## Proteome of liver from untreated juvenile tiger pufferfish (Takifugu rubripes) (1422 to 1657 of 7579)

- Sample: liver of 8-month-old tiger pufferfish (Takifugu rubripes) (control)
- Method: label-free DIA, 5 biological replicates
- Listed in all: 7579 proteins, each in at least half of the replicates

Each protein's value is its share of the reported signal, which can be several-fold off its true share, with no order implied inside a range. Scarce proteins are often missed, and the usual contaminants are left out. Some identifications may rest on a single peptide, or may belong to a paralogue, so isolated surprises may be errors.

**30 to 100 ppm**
id	accession	protein_name
A0A3B5JWG4	A0A3B5JWG4	ADP-ribosylation factor 6
A0A3B5JY13	A0A3B5JY13	small monomeric GTPase
A0A3B5JYE9	A0A3B5JYE9	Ig-like domain-containing protein
A0A3B5JYF1	A0A3B5JYF1	ATPase H+ transporting V1 subunit E1b
A0A3B5K0V9	A0A3B5K0V9	Tpd52 like 1
A0A3B5K327	A0A3B5K327	VPS26, retromer complex component A
A0A3B5K5Z3	A0A3B5K5Z3	Calcium-transporting ATPase
A0A3B5K6H3	A0A3B5K6H3	Tropomodulin 2
A0A3B5KBM7	A0A3B5KBM7	Pyruvate kinase
A0A3B5KEN2	A0A3B5KEN2	RAB6A, member RAS oncogene family
A0A3B5KHK4	A0A3B5KHK4	Ubiquitin carboxyl-terminal hydrolase
A0A3B5KI79	A0A3B5KI79	SUMO-activating enzyme subunit 2
A0A674M9G5	A0A674M9G5	Canopy FGF signaling regulator 2
A0A674M9P6	A0A674M9P6	NACHT domain-containing protein
A0A674MA48	A0A674MA48	NACHT LRR and PYD domain-containing protein
A0A674MAB0	A0A674MAB0	Calcium-transporting ATPase
A0A674MGC9	A0A674MGC9	Cytosol aminopeptidase
A0A674MKY2	A0A674MKY2	Complex 1 LYR protein domain-containing protein
A0A674ML62	A0A674ML62	Ig-like domain-containing protein
A0A674ML84	A0A674ML84	Cleavage and polyadenylation specificity factor subunit 6
A0A674ML95	A0A674ML95	Triple QxxK/R motif-containing protein
A0A674MLG9	A0A674MLG9	Aminopeptidase
A0A674MLV3	A0A674MLV3	Poly(rC) binding protein 2
A0A674MQC5	A0A674MQC5	Ras-related protein Rab-1A
A0A674MQF1	A0A674MQF1	Cytidine deaminase
A0A674MR03	A0A674MR03	Zinc transporter
A0A674MS20	A0A674MS20	Alpha-1,4 glucan phosphorylase
A0A674MXV8	A0A674MXV8	V-type proton ATPase subunit G
A0A674N0I3	A0A674N0I3	Carboxylic ester hydrolase
A0A674N3L9	A0A674N3L9	Fatty acid amide hydrolase 2b
A0A674N504	A0A674N504	Hydroxysteroid (17-beta) dehydrogenase 4
A0A674N537	A0A674N537	isoleucine--tRNA ligase
A0A674N5W6	A0A674N5W6	Hemoglobin, alpha embryonic 1.1
A0A674N8A9	A0A674N8A9	Annexin
A0A674NAA3	A0A674NAA3	Glutathione synthetase
A0A674NGW5	A0A674NGW5	D-lactate dehydrogenase (cytochrome)
A0A674NKN0	A0A674NKN0	Eukaryotic translation initiation factor 5B
A0A674P4F2	A0A674P4F2	Annexin
A0A674P4X4	A0A674P4X4	26S proteasome non-ATPase regulatory subunit 4
A0A674P7B7	A0A674P7B7	Sorting nexin 6
A0A674PAP8	A0A674PAP8	H15 domain-containing protein
abcb7	A0A674MLP4	Iron-sulfur clusters transporter ABCB7, mitochondrial
abce1	H2V6N6	ATP binding cassette subfamily E member 1
abhd10	H2T3U5	Palmitoyl-protein thioesterase ABHD10, mitochondrial
acaa2	A0A674N352	Acetyl-CoA acyltransferase 2
acmsd	A0A674N6F1	2-amino-3-carboxymuconate-6-semialdehyde decarboxylase
aimp1	A0A674ML79	Aminoacyl tRNA synthetase complex interacting multifunctional protein 1
anp32a	A0A674P2H4	Acidic leucine-rich nuclear phosphoprotein 32 family member
ap3d1	A0A674N4H7	Adaptor related protein complex 3 subunit delta 1
aqr	A0A674MQP8	Aquarius intron-binding spliceosomal factor
arhgap1	H2SE20	Rho GTPase activating protein 1
ARHGDIA	H2T9Q1	Rho GDP-dissociation inhibitor 1
arhgef1	A0A674N1P4	Rho guanine nucleotide exchange factor 1
arl1	A0A3B5KDV4	ADP-ribosylation factor-like protein 1
ATAD3A	A0A3B5K1T3	ATPase family AAA domain containing 3A
ATG7	A0A674MBB8	Autophagy related 7
atp5pf	A0A674PBS5	ATP synthase-coupling factor 6, mitochondrial
CAMK2G	A0A674MQ59	calcium/calmodulin-dependent protein kinase
capg	A0A3B5KDK7	Capping actin protein, gelsolin like
CAPNS1	A0A674M9B5	Calpain small subunit 1-like
cavin2	H2S518	Caveolae associated protein 2
Cbx3a	Q1KL08	Chromobox 1
CCBL1	A0A674MC95	Kynurenine aminotransferase 1
CDC42	A0A3B5KRR9	Cell division control protein 42 homolog
cdc5l	A0A3B5K703	Cell division cycle 5 like
chmp1b	A0A674PEZ2	Charged multivesicular body protein 1B
CIAPIN1	H2SIK2	Anamorsin
ctnnbl1	A0A674NZC3	Catenin beta like 1
ctsc	H2SVW5	Dipeptidyl peptidase 1
ctsla	A0A3B5KGL5	Cathepsin La
CTTN	A0A674MF16	Cortactin
cyfip1	H2TIQ5	Cytoplasmic FMR1-interacting protein
cytb	A0A218PG72	Cytochrome b
ddrgk1	A0A3B5K6A1	DDRGK domain-containing protein 1
ddx1	H2UTK8	ATP-dependent RNA helicase
ddx23	A0A674NSJ6	RNA helicase
ddx46	H2TCC6	Pre-mRNA-processing ATP-dependent RNA helicase PRP5
DDX6	A0A3B5KEL6	RNA helicase
dpagt1	A0A674MPJ5	UDP-N-acetylglucosamine--dolichyl-phosphate N-acetylglucosaminephosphotransferase
drg2	A0A3B5KIT8	Developmentally regulated GTP binding protein 2
eif2b4	A0A3B5KJN7	Translation initiation factor eIF2B subunit delta
EIF3G	H2T4X1	Eukaryotic translation initiation factor 3 subunit G
EIF4G1	A0A674MNE8	Eukaryotic translation initiation factor 4 gamma 1
EMC1	A0A674P3H5	ER membrane protein complex subunit 1
ENO2	A0A674MGF9	phosphopyruvate hydratase
enpp6	A0A674N451	glycerophosphocholine cholinephosphodiesterase
EPS8L2	A0A674P4R8	EPS8 like 2
ercc3	A0A3B5K7N7	General transcription and DNA repair factor IIH helicase/translocase subunit XPB
FDXR	A0A674MGW0	NADPH:adrenodoxin oxidoreductase, mitochondrial
fkl	A0A0S3P5S3	Kalliklectin
fnta	A0A674N029	Protein farnesyltransferase/geranylgeranyltransferase type-1 subunit alpha
foxk1	H2U199	Forkhead box K1
gale	A0A674MJZ2	UDP-glucose 4-epimerase
galk1	H2T403	galactokinase
gatm	A0A674MK28	Glycine amidinotransferase
gldc	A0A674N2K3	Glycine cleavage system P protein
GLS2	A0A3B5JVZ0	glutaminase
gns	H2U3M8	N-acetylglucosamine-6-sulfatase
grpel1	H2TFK2	GrpE protein homolog
H2RUL3	H2RUL3	Uncharacterized protein
H2S3R3	H2S3R3	Immunoglobulin V-set domain-containing protein
H2S878	H2S878	Coagulation factor VII, like
H2SM43	H2SM43	UDP-glucuronosyltransferase
H2U518	H2U518	Protein kinase C and casein kinase substrate in neurons 2
H2V877	H2V877	Ectonucleotide pyrophosphatase/phosphodiesterase 1
hnrnpr	A0A3B5K4X5	Synaptotagmin binding cytoplasmic RNA interacting protein
hnrnpu	H2T3Q5	Heterogeneous nuclear ribonucleoprotein U
hyi	H2TND2	Putative hydroxypyruvate isomerase
idi1	H2TQ46	isopentenyl-diphosphate Delta-isomerase
JUP	A0A674MAK4	Junction plakoglobin-like
LARS1	A0A674N342	leucine--tRNA ligase
letm1	A0A3B5K7T7	Mitochondrial proton/calcium exchanger protein
LOC101061127	A0A3B5KR14	Sidoreflexin
LOC101061744	A0A3B5K553	ADP-ribosylation factor-like protein 8B-A
LOC101062668	H2U683	inorganic diphosphatase
LOC101062956	A0A3B5KL45	RNA binding motif protein 39a
LOC101063193	A0A674P280	cAMP-dependent protein kinase type II-alpha regulatory subunit
LOC101063623	A0A674MYM5	Tyrosine 3-monooxygenase/tryptophan 5-monooxygenase activation protein beta
LOC101063973	A0A3B5K9X0	RHEB like 1
LOC101064018	A0A674NGM7	Serine/threonine-protein phosphatase
LOC101064049	A0A674NCS7	Protein-glutamine gamma-glutamyltransferase 2
LOC101064408	A0A674NIN2	Endonuclease domain-containing 1 protein-like
LOC101064433	A0A674MPU0	Septin-2
LOC101064581	H2TVT4	Ras-related protein Rab-14
LOC101065361	H2S7R6	Carcinoembryonic antigen-related cell adhesion molecule 5-like
LOC101065398	A0A674MJL7	Annexin
LOC101065852	A0A674PI17	Succinate dehydrogenase cytochrome b560 subunit, mitochondrial
LOC101066243	A0A674PLL3	Solute carrier family 22 member 5-like
LOC101066303	A0A674PEK8	EF-hand domain-containing protein D1
LOC101067151	A0A674MG99	glycogenin glucosyltransferase
LOC101067599	A0A3B5JZS7	1-acyl-sn-glycerol-3-phosphate acyltransferase gamma
LOC101068145	A0A674NKU6	Cell division control protein 42 homolog
LOC101068996	H2UZL2	Ubiquitin-conjugating enzyme E2 N
LOC101069210	A0A3B5K7B1	Dispanin subfamily A member 2b-like
LOC101069276	A0A674M9X4	Voltage-dependent anion-selective channel protein 3
LOC101070023	A0A674PJ05	Complement factor D-like
LOC101070684	A0A674MBG9	E2 ubiquitin-conjugating enzyme
LOC101071543	H2S9P1	Inositol-1-monophosphatase
LOC101071687	H2TS34	Ubl carboxyl-terminal hydrolase 18-like
LOC101072452	A0A674P5Z5	Syntenin-1
LOC101072717	A0A674MSJ9	Cytochrome c oxidase subunit 7A2, mitochondrial
LOC101072781	A0A674MJ06	Disintegrin and metalloproteinase domain-containing protein 10
LOC101072985	A0A674NBK2	Hyaluronan-binding protein 2-like
LOC101073251	H2UPT9	Immediate early response 3-interacting protein 1
LOC101073835	A0A3B5K1B5	Syntaxin-12
LOC101074167	A0A3B5JWV9	RB binding protein 4, chromatin remodeling factor
LOC101074759	A0A674MTQ1	Alpha-L-fucosidase
LOC101074783	A0A674N5E7	Serine/threonine-protein phosphatase
LOC101075621	H2TFJ5	Extended synaptotagmin-1
LOC101075676	H2TRF6	L-lactate dehydrogenase
LOC101075777	A0A674MFZ4	malate synthase
LOC101076129	A0A3B5KFF9	Apolipoprotein A-IV-like
LOC101076312	A0A3B5KMW5	Zinc transporter SLC39A7
LOC101076539	H2S2T1	E3 ubiquitin/ISG15 ligase TRIM25
LOC101077035	H2RS58	Metalloendopeptidase
LOC101077373	A0A674MTD3	Lamin-A
LOC101077727	A0A3B5KTK8	Reticulon-4-interacting protein 1 homolog, mitochondrial
LOC101077981	A0A3B5K0R1	H-2 class II histocompatibility antigen, E-S beta chain-like
LOC101078553	A0A674NJY5	Core histone macro-H2A.1
LOC101078882	A0A674N4X9	60S acidic ribosomal protein P1
LOC101079933	A0A3B5KL55	NADH dehydrogenase [ubiquinone] iron-sulfur protein 8, mitochondrial
LOC105417749	A0A674MQA3	Zinc finger CCCH-type antiviral protein 1-like
LOC105419033	A0A674NWF8	Sterile alpha motif domain-containing protein 9-like
LOC115247913	A0A674ML66	S-(hydroxymethyl)glutathione dehydrogenase
LOC115247941	A0A3B5KDR8	C-type lectin domain family 4 member G-like
LOC115252686	A0A674MBW1	RuvB-like helicase
LONP1	H2SW78	Lon protease homolog, mitochondrial
LRPPRC	H2T8R9	Leucine rich pentatricopeptide repeat containing
mccc2	H2RUB0	methylcrotonoyl-CoA carboxylase
mcts1	H2TI11	Malignant T-cell-amplified sequence
mms19	H2V3P5	MMS19 nucleotide excision repair protein
mogs	A0A3B5K7C7	Mannosyl-oligosaccharide glucosidase
mpdu1	A0A3B5KCX9	Mannose-P-dolichol utilization defect 1 protein homolog
mrps17	A0A3B5JYB6	Mitochondrial ribosomal protein S17
msra	A0A3B5JWM1	peptide-methionine (S)-S-oxide reductase
myo1c	A0A674MR05	Myosin IC
napg	A0A3B5K9T3	Gamma-soluble NSF attachment protein
naxe	H2U9Q0	NAD(P)H-hydrate epimerase
NCBP1	A0A674NJU3	Nuclear cap binding protein subunit 1
ncln	A0A674MJ78	BOS complex subunit NCLN
ndufa5	H2TMC3	NADH dehydrogenase [ubiquinone] 1 alpha subcomplex subunit 5
ndufab1	H2TIZ1	Acyl carrier protein
NDUFS1	A0A674MQC7	NADH-ubiquinone oxidoreductase 75 kDa subunit, mitochondrial
NRDC	H2UTN2	Nardilysin a (N-arginine dibasic convertase)
nudt5	A0A674P5Y3	Nudix (nucleoside diphosphate linked moiety X)-type motif 5
ovca2	A0A674PG14	Esterase OVCA2
papss1	A0A3B5KHC0	3'-phosphoadenosine 5'-phosphosulfate synthase 1
pgam5	A0A3B5K7G0	Serine/threonine-protein phosphatase PGAM5, mitochondrial
pgm2	A0A674MP94	Phosphoglucomutase 2
plaa	H2RZU0	Phospholipase A2 activating protein
pls3	H2UFH6	Plastin-3
pnn	A0A674P8N8	Pinin
polr2c	A0A674MPK1	RNA polymerase II subunit C
ppp2r5e	A0A674MEP9	Serine/threonine protein phosphatase 2A regulatory subunit
ppt1	A0A674NCV2	Palmitoyl-protein thioesterase 1
PRELP	H2SG51	Proline/arginine-rich end leucine-rich repeat protein
PRKAA2	A0A674M9Y6	Acetyl-CoA carboxylase kinase
prkag1	A0A674MN95	5'-AMP-activated protein kinase subunit gamma-1
prkcsh	A0A674MJC3	Glucosidase 2 subunit beta
prrc1	H2T736	Proline rich coiled-coil 1
psmb4	H2RJK8	Proteasome subunit beta
psmd6	H2TFH3	26S proteasome non-ATPase regulatory subunit 6
ptgr1	H2SC75	Prostaglandin reductase 1
puf60	A0A674MVW0	Poly(U) binding splicing factor 60
PURB	A0A3B5K887	Transcriptional activator protein Pur-beta
rab21	A0A674N6F0	Ras-related protein Rab-21
rnls	A0A674MAD1	Renalase, FAD dependent amine oxidase
SEC24A	A0A674MIT3	SEC24 homolog A, COPII coat complex component
SEC31B	A0A674MK27	Protein transport protein Sec31A-like
sel1l	H2UDB0	SEL1L adaptor subunit of ERAD E3 ubiquitin ligase
selenou1a	A0A3B5K571	Peroxiredoxin-like 2A
sf3a1	A0A674MYE9	Splicing factor 3a subunit 1
si:ch211-105c13.3	A0A674NY70	EF-hand domain-containing protein
si:dkey-261l7.2	A0A674NL51	Si:dkey-261l7.2
slc25a20	H2TUX4	Solute carrier family 25 member 20
SLC25A29	H2TI72	Mitochondrial basic amino acids transporter
srp14	H2U9W4	Signal recognition particle 14 kDa protein
srp9	A0A674NVN9	Signal recognition particle 9 kDa protein
stxbp3	A0A674MMY8	Syntaxin binding protein 3
tagln	A0A674MHG3	Transgelin
tardbp	H2U0Q0	TAR DNA-binding protein 43
TGM1	A0A674N408	Protein-glutamine gamma-glutamyltransferase K
timm50	A0A674N2B1	Mitochondrial import inner membrane translocase subunit TIM50
tmem33	A0A674PAH4	Transmembrane protein 33
tmem97	H2T0G0	Sigma intracellular receptor 2
tmx1	H2T0U6	Thioredoxin related transmembrane protein 1
tomm22	A0A674N9F5	Mitochondrial import receptor subunit TOM22 homolog
tomm40	A0A674M9P1	Mitochondrial import receptor subunit TOM40 homolog
TSFM	H2S473	Elongation factor Ts, mitochondrial
upp2	H2SWA5	Uridine phosphorylase
urod	A0A3B5K461	Uroporphyrinogen decarboxylase
xab2	A0A674N4N3	XPA binding protein 2
xrn2	A0A674MJY2	5'-3' exoribonuclease
ykt6	A0A3B5K6P9	YKT6 v-SNARE homolog
znf185	A0A674MPF4	Zinc finger protein 185 with LIM domain
ZNFX1	H2UH42	Zinc finger NFX1-type containing 1